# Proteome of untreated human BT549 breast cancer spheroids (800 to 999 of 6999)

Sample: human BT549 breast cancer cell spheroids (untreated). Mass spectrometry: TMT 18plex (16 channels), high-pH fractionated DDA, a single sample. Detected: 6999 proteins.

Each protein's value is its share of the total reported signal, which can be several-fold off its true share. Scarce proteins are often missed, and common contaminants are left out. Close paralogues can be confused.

| rank | symbol | protein id | protein name | abundance (%) |
| --- | --- | --- | --- | --- |
| 800 | SON | P18583 | Protein SON | 0.027 |
| 801 | RPL36A | P83881 | Large ribosomal subunit protein eL42 | 0.027 |
| 802 | PPIF | P30405 | Peptidyl-prolyl cis-trans isomerase F, mitochondrial | 0.027 |
| 803 | NUDCD1 | Q96RS6 | NudC domain-containing protein 1 | 0.027 |
| 804 | PTK7 | Q13308 | Inactive tyrosine-protein kinase 7 | 0.027 |
| 805 | PRKAR1A | P10644 | cAMP-dependent protein kinase type I-alpha regulatory subunit | 0.027 |
| 806 | SSBP1 | Q04837 | Single-stranded DNA-binding protein, mitochondrial | 0.027 |
| 807 | XRN2 | Q9H0D6 | 5'-3' exoribonuclease 2 | 0.027 |
| 808 | NUCKS1 | Q9H1E3 | Nuclear ubiquitous casein and cyclin-dependent kinase substrate 1 | 0.027 |
| 809 | ATP6V1B2 | P21281 | V-type proton ATPase subunit B, brain isoform | 0.027 |
| 810 | SKP1 | P63208 | S-phase kinase-associated protein 1 | 0.027 |
| 811 | GTPBP4 | Q9BZE4 | GTP-binding protein 4 | 0.027 |
| 812 | RBM25 | P49756 | RNA-binding protein 25 | 0.027 |
| 813 | CHMP2B | Q9UQN3 | Charged multivesicular body protein 2b | 0.027 |
| 814 | RSL1D1 | O76021 | Ribosomal L1 domain-containing protein 1 | 0.027 |
| 815 | SRSF4 | Q08170 | Serine/arginine-rich splicing factor 4 | 0.027 |
| 816 | PDAP1 | Q13442 | 28 kDa heat- and acid-stable phosphoprotein | 0.027 |
| 817 | SUGT1 | Q9Y2Z0 | Protein SGT1 homolog | 0.027 |
| 818 | CAST | P20810 | Calpastatin | 0.027 |
| 819 | PSMC6 | P62333 | 26S proteasome regulatory subunit 10B | 0.027 |
| 820 | EIF3L | Q9Y262 | Eukaryotic translation initiation factor 3 subunit L | 0.027 |
| 821 | PSMD5 | Q16401 | 26S proteasome non-ATPase regulatory subunit 5 | 0.027 |
| 822 | RTCB | Q9Y3I0 | RNA-splicing ligase RtcB homolog | 0.027 |
| 823 | SEPTIN2 | Q15019 | Septin-2 | 0.027 |
| 824 | DDX21 | Q9NR30 | Nucleolar RNA helicase 2 | 0.027 |
| 825 | SUCLA2 | Q9P2R7 | Succinate--CoA ligase [ADP-forming] subunit beta, mitochondrial | 0.027 |
| 826 | CORO1B | Q9BR76 | Coronin-1B | 0.027 |
| 827 | SUPT6H | Q7KZ85 | Transcription elongation factor SPT6 | 0.027 |
| 828 | SEC63 | Q9UGP8 | Translocation protein SEC63 homolog | 0.027 |
| 829 | MTAP | Q13126 | S-methyl-5'-thioadenosine phosphorylase | 0.027 |
| 830 | AP2M1 | Q96CW1 | AP-2 complex subunit mu | 0.027 |
| 831 | RAB32 | Q13637 | Ras-related protein Rab-32 | 0.027 |
| 832 | HBS1L | Q9Y450 | HBS1-like protein | 0.027 |
| 833 | SCRIB | Q14160 | Protein scribble homolog | 0.027 |
| 834 | UFL1 | O94874 | E3 UFM1-protein ligase 1 | 0.027 |
| 835 | GNAS | Q5JWF2 | Guanine nucleotide-binding protein G(s) subunit alpha isoforms XLas | 0.027 |
| 836 | GLG1 | Q92896 | Golgi apparatus protein 1 | 0.027 |
| 837 | SAP18 | O00422 | Histone deacetylase complex subunit SAP18 | 0.027 |
| 838 | DPP3 | Q9NY33 | Dipeptidyl peptidase 3 | 0.027 |
| 839 | HINT1 | P49773 | Adenosine 5'-monophosphoramidase HINT1 | 0.027 |
| 840 | ATXN2L | Q8WWM7 | Ataxin-2-like protein | 0.027 |
| 841 | CRTAP | O75718 | Cartilage-associated protein | 0.026 |
| 842 | PRKACA | P17612 | cAMP-dependent protein kinase catalytic subunit alpha | 0.026 |
| 843 | SNRPD2 | P62316 | Small nuclear ribonucleoprotein Sm D2 | 0.026 |
| 844 | PFAS | O15067 | Phosphoribosylformylglycinamidine synthase | 0.026 |
| 845 | CCDC25 | Q86WR0 | Coiled-coil domain-containing protein 25 | 0.026 |
| 846 | YWHAH | Q04917 | 14-3-3 protein eta | 0.026 |
| 847 | MSH6 | P52701 | DNA mismatch repair protein Msh6 | 0.026 |
| 848 | DLST | P36957 | Dihydrolipoyllysine-residue succinyltransferase component of 2-oxoglutarate dehydrogenase complex, mitochondrial | 0.026 |
| 849 | SLC12A2 | P55011 | Solute carrier family 12 member 2 | 0.026 |
| 850 | ARHGAP1 | Q07960 | Rho GTPase-activating protein 1 | 0.026 |
| 851 | NDUFV1 | P49821 | NADH dehydrogenase [ubiquinone] flavoprotein 1, mitochondrial | 0.026 |
| 852 | SRP14 | P37108 | Signal recognition particle 14 kDa protein | 0.026 |
| 853 | ABCF1 | Q8NE71 | ATP-binding cassette sub-family F member 1 | 0.026 |
| 854 | MTOR | P42345 | Serine/threonine-protein kinase mTOR | 0.026 |
| 855 | GOLM1 | Q8NBJ4 | Golgi membrane protein 1 | 0.026 |
| 856 | DNAJB4 | Q9UDY4 | DnaJ homolog subfamily B member 4 | 0.026 |
| 857 | RAN | P62826 | GTP-binding nuclear protein Ran | 0.026 |
| 858 | SEPTIN11 | Q9NVA2 | Septin-11 | 0.026 |
| 859 | DNAJB11 | Q9UBS4 | DnaJ homolog subfamily B member 11 | 0.026 |
| 860 | RPL9 | P32969 | Large ribosomal subunit protein uL6 | 0.026 |
| 861 | NUP210 | Q8TEM1 | Nuclear pore membrane glycoprotein 210 | 0.026 |
| 862 | NUP133 | Q8WUM0 | Nuclear pore complex protein Nup133 | 0.026 |
| 863 | PLOD2 | O00469 | Procollagen-lysine,2-oxoglutarate 5-dioxygenase 2 | 0.026 |
| 864 | BPNT2 | Q9NX62 | Golgi-resident adenosine 3',5'-bisphosphate 3'-phosphatase | 0.026 |
| 865 | AK3 | Q9UIJ7 | GTP:AMP phosphotransferase AK3, mitochondrial | 0.026 |
| 866 | SART3 | Q15020 | Spliceosome associated factor 3, U4/U6 recycling protein | 0.026 |
| 867 | LUC7L3 | O95232 | Luc7-like protein 3 | 0.026 |
| 868 | PSMB7 | Q99436 | Proteasome subunit beta type-7 | 0.026 |
| 869 | LRRFIP1 | Q32MZ4 | Leucine-rich repeat flightless-interacting protein 1 | 0.026 |
| 870 | CTNND1 | O60716 | Catenin delta-1 | 0.026 |
| 871 | PTPA | Q15257 | Serine/threonine-protein phosphatase 2A activator | 0.026 |
| 872 | VDAC2 | P45880 | Non-selective voltage-gated ion channel VDAC2 | 0.026 |
| 873 | NUP107 | P57740 | Nuclear pore complex protein Nup107 | 0.026 |
| 874 | NCSTN | Q92542 | Nicastrin | 0.026 |
| 875 | DYNC1LI1 | Q9Y6G9 | Cytoplasmic dynein 1 light intermediate chain 1 | 0.026 |
| 876 | PSMC4 | P43686 | 26S proteasome regulatory subunit 6B | 0.026 |
| 877 | MRE11 | P49959 | Double-strand break repair protein MRE11 | 0.026 |
| 878 | P3H1 | Q32P28 | Prolyl 3-hydroxylase 1 | 0.026 |
| 879 | PITPNA | Q00169 | Phosphatidylinositol transfer protein alpha isoform | 0.025 |
| 880 | WNK1 | Q9H4A3 | Serine/threonine-protein kinase WNK1 | 0.025 |
| 881 | DOCK7 | Q96N67 | Dedicator of cytokinesis protein 7 | 0.025 |
| 882 | ARPC5 | O15511 | Actin-related protein 2/3 complex subunit 5 | 0.025 |
| 883 | MCM2 | P49736 | DNA replication licensing factor MCM2 | 0.025 |
| 884 | ZC3HAV1 | Q7Z2W4 | Zinc finger CCCH-type antiviral protein 1 | 0.025 |
| 885 | NUP98 | P52948 | Nuclear pore complex protein Nup98-Nup96 | 0.025 |
| 886 | LACTB2 | Q53H82 | Endoribonuclease LACTB2 | 0.025 |
| 887 | RPS21 | P63220 | Small ribosomal subunit protein eS21 | 0.025 |
| 888 | CLCN7 | P51798 | H(+)/Cl(-) exchange transporter 7 | 0.025 |
| 889 | LRRC59 | Q96AG4 | Leucine-rich repeat-containing protein 59 | 0.025 |
| 890 | RBM12B | Q8IXT5 | RNA-binding protein 12B | 0.025 |
| 891 | MYO9B | Q13459 | Unconventional myosin-IXb | 0.025 |
| 892 | YWHAB | P31946 | 14-3-3 protein beta/alpha | 0.025 |
| 893 | ARPC1A | Q92747 | Actin-related protein 2/3 complex subunit 1A | 0.025 |
| 894 | ATP2B4 | P23634 | Plasma membrane calcium-transporting ATPase 4 | 0.025 |
| 895 | RPL10 | P27635 | Large ribosomal subunit protein uL16 | 0.025 |
| 896 | ACOT7 | O00154 | Cytosolic acyl coenzyme A thioester hydrolase | 0.025 |
| 897 | RPS15A | P62244 | Small ribosomal subunit protein uS8 | 0.025 |
| 898 | UBA3 | Q8TBC4 | NEDD8-activating enzyme E1 catalytic subunit | 0.025 |
| 899 | STAT3 | P40763 | Signal transducer and activator of transcription 3 | 0.025 |
| 900 | GSTM3 | P21266 | Glutathione S-transferase Mu 3 | 0.025 |
| 901 | JUP | P14923 | Junction plakoglobin | 0.025 |
| 902 | PFKL | P17858 | ATP-dependent 6-phosphofructokinase, liver type | 0.025 |
| 903 | PITRM1 | Q5JRX3 | Presequence protease, mitochondrial | 0.025 |
| 904 | TRA2B | P62995 | Transformer-2 protein homolog beta | 0.025 |
| 905 | GFM1 | Q96RP9 | Elongation factor G, mitochondrial | 0.025 |
| 906 | ARHGEF2 | Q92974 | Rho guanine nucleotide exchange factor 2 | 0.025 |
| 907 | RPL38 | P63173 | Large ribosomal subunit protein eL38 | 0.025 |
| 908 | DRG2 | P55039 | Developmentally-regulated GTP-binding protein 2 | 0.024 |
| 909 | GBE1 | Q04446 | 1,4-alpha-glucan-branching enzyme | 0.024 |
| 910 | ST13 | P50502 | Hsc70-interacting protein | 0.024 |
| 911 | ELAVL1 | Q15717 | ELAV-like protein 1 | 0.024 |
| 912 | TMED10 | P49755 | Transmembrane emp24 domain-containing protein 10 | 0.024 |
| 913 | NCBP1 | Q09161 | Nuclear cap-binding protein subunit 1 | 0.024 |
| 914 | TP53BP1 | Q12888 | TP53-binding protein 1 | 0.024 |
| 915 | PLCG1 | P19174 | 1-phosphatidylinositol 4,5-bisphosphate phosphodiesterase gamma-1 | 0.024 |
| 916 | TMED9 | Q9BVK6 | Transmembrane emp24 domain-containing protein 9 | 0.024 |
| 917 | ERLIN2 | O94905 | Erlin-2 | 0.024 |
| 918 | STT3B | Q8TCJ2 | Dolichyl-diphosphooligosaccharide--protein glycosyltransferase subunit STT3B | 0.024 |
| 919 | ATP6V1E1 | P36543 | V-type proton ATPase subunit E 1 | 0.024 |
| 920 | DNMT1 | P26358 | DNA (cytosine-5)-methyltransferase 1 | 0.024 |
| 921 | SQOR | Q9Y6N5 | Sulfide:quinone oxidoreductase, mitochondrial | 0.024 |
| 922 | RAD23B | P54727 | UV excision repair protein RAD23 homolog B | 0.024 |
| 923 | NUP155 | O75694 | Nuclear pore complex protein Nup155 | 0.024 |
| 924 | NCLN | Q969V3 | BOS complex subunit NCLN | 0.024 |
| 925 | BZW2 | Q9Y6E2 | eIF5-mimic protein 1 | 0.024 |
| 926 | CAPRIN1 | Q14444 | Caprin-1 | 0.024 |
| 927 | APP | P05067 | Amyloid-beta precursor protein | 0.024 |
| 928 | THOP1 | P52888 | Thimet oligopeptidase | 0.024 |
| 929 | PREP | P48147 | Prolyl endopeptidase | 0.024 |
| 930 | NSDHL | Q15738 | Sterol-4-alpha-carboxylate 3-dehydrogenase, decarboxylating | 0.024 |
| 931 | TCEA1 | P23193 | Transcription elongation factor A protein 1 | 0.024 |
| 932 | ARGLU1 | Q9NWB6 | Arginine and glutamate-rich protein 1 | 0.024 |
| 933 | GRIPAP1 | Q4V328 | GRIP1-associated protein 1 | 0.024 |
| 934 | FLII | Q13045 | Protein flightless-1 homolog | 0.024 |
| 935 | CDC37 | Q16543 | Hsp90 co-chaperone Cdc37 | 0.024 |
| 936 | CDC5L | Q99459 | Cell division cycle 5-like protein | 0.024 |
| 937 | AP1B1 | Q10567 | AP-1 complex subunit beta-1 | 0.024 |
| 938 | ATOX1 | O00244 | Copper transport protein ATOX1 | 0.024 |
| 939 | TM9SF4 | Q92544 | Transmembrane 9 superfamily member 4 | 0.024 |
| 940 | PMVK | Q15126 | Phosphomevalonate kinase | 0.024 |
| 941 | IDH1 | O75874 | Isocitrate dehydrogenase [NADP] cytoplasmic | 0.024 |
| 942 | ETF1 | P62495 | Eukaryotic peptide chain release factor subunit 1 | 0.024 |
| 943 | GGH | Q92820 | Gamma-glutamyl hydrolase | 0.024 |
| 944 | CLTB | P09497 | Clathrin light chain B | 0.024 |
| 945 | RIGI | O95786 | Antiviral innate immune response receptor RIG-I | 0.024 |
| 946 | LUZP1 | Q86V48 | Leucine zipper protein 1 | 0.024 |
| 947 | PSMC2 | P35998 | 26S proteasome regulatory subunit 7 | 0.023 |
| 948 | FARSB | Q9NSD9 | Phenylalanine--tRNA ligase beta subunit | 0.023 |
| 949 | HNRNPDL | O14979 | Heterogeneous nuclear ribonucleoprotein D-like | 0.023 |
| 950 | VPS4B | O75351 | Vacuolar protein sorting-associated protein 4B | 0.023 |
| 951 | ACTR2 | P61160 | Actin-related protein 2 | 0.023 |
| 952 | EIF3F | O00303 | Eukaryotic translation initiation factor 3 subunit F | 0.023 |
| 953 | OAT | P04181 | Ornithine aminotransferase, mitochondrial | 0.023 |
| 954 | AHCYL1 | O43865 | S-adenosylhomocysteine hydrolase-like protein 1 | 0.023 |
| 955 | AP1M1 | Q9BXS5 | AP-1 complex subunit mu-1 | 0.023 |
| 956 | FMR1 | Q06787 | Fragile X messenger ribonucleoprotein 1 | 0.023 |
| 957 | ETFA | P13804 | Electron transfer flavoprotein subunit alpha, mitochondrial | 0.023 |
| 958 | USP14 | P54578 | Ubiquitin carboxyl-terminal hydrolase 14 | 0.023 |
| 959 | ZRANB2 | O95218 | Zinc finger Ran-binding domain-containing protein 2 | 0.023 |
| 960 | TRIP11 | Q15643 | Thyroid receptor-interacting protein 11 | 0.023 |
| 961 | RPS6KA3 | P51812 | Ribosomal protein S6 kinase alpha-3 | 0.023 |
| 962 | SGPL1 | O95470 | Sphingosine-1-phosphate lyase 1 | 0.023 |
| 963 | CUL5 | Q93034 | Cullin-5 | 0.023 |
| 964 | PES1 | O00541 | Pescadillo homolog | 0.023 |
| 965 | NKRF | O15226 | NF-kappa-B-repressing factor | 0.023 |
| 966 | LMAN2 | Q12907 | Vesicular integral-membrane protein VIP36 | 0.023 |
| 967 | TMOD3 | Q9NYL9 | Tropomodulin-3 | 0.023 |
| 968 | PITPNB | P48739 | Phosphatidylinositol transfer protein beta isoform | 0.023 |
| 969 | PC | P11498 | Pyruvate carboxylase, mitochondrial | 0.023 |
| 970 | POLR2B | P30876 | DNA-directed RNA polymerase II subunit RPB2 | 0.023 |
| 971 | DCTN3 | O75935 | Dynactin subunit 3 | 0.023 |
| 972 | UBE2V1 | Q13404 | Ubiquitin-conjugating enzyme E2 variant 1 | 0.023 |
| 973 | CYCS | P99999 | Cytochrome c | 0.023 |
| 974 | HGS | O14964 | Hepatocyte growth factor-regulated tyrosine kinase substrate | 0.023 |
| 975 | EDF1 | O60869 | Endothelial differentiation-related factor 1 | 0.023 |
| 976 | SIN3A | Q96ST3 | Paired amphipathic helix protein Sin3a | 0.023 |
| 977 | COMT | P21964 | Catechol O-methyltransferase | 0.023 |
| 978 | RPS5 | P46782 | Small ribosomal subunit protein uS7 | 0.022 |
| 979 | NDUFA10 | O95299 | NADH dehydrogenase [ubiquinone] 1 alpha subcomplex subunit 10, mitochondrial | 0.022 |
| 980 | EIF4H | Q15056 | Eukaryotic translation initiation factor 4H | 0.022 |
| 981 | CUL1 | Q13616 | Cullin-1 | 0.022 |
| 982 | ATIC | P31939 | Bifunctional purine biosynthesis protein ATIC | 0.022 |
| 983 | TIMM44 | O43615 | Mitochondrial import inner membrane translocase subunit TIM44 | 0.022 |
| 984 | DDX42 | Q86XP3 | ATP-dependent RNA helicase DDX42 | 0.022 |
| 985 | API5 | Q9BZZ5 | Apoptosis inhibitor 5 | 0.022 |
| 986 | APEH | P13798 | Acylamino-acid-releasing enzyme | 0.022 |
| 987 | SARNP | P82979 | SAP domain-containing ribonucleoprotein | 0.022 |
| 988 | EHD2 | Q9NZN4 | EH domain-containing protein 2 | 0.022 |
| 989 | SRSF7 | Q16629 | Serine/arginine-rich splicing factor 7 | 0.022 |
| 990 | ACOT1 | Q86TX2 | Acyl-coenzyme A thioesterase 1 | 0.022 |
| 991 | VAT1 | Q99536 | Synaptic vesicle membrane protein VAT-1 homolog | 0.022 |
| 992 | SRM | P19623 | Spermidine synthase | 0.022 |
| 993 | CYB5R3 | P00387 | NADH-cytochrome b5 reductase 3 | 0.022 |
| 994 | RANGAP1 | P46060 | Ran GTPase-activating protein 1 | 0.022 |
| 995 | ARFGEF2 | Q9Y6D5 | Brefeldin A-inhibited guanine nucleotide-exchange protein 2 | 0.022 |
| 996 | CCDC6 | Q16204 | Coiled-coil domain-containing protein 6 | 0.022 |
| 997 | MRTO4 | Q9UKD2 | mRNA turnover protein 4 homolog | 0.022 |
| 998 | STX12 | Q86Y82 | Syntaxin-12 | 0.022 |
| 999 | PRMT1 | Q99873 | Protein arginine N-methyltransferase 1 | 0.022 |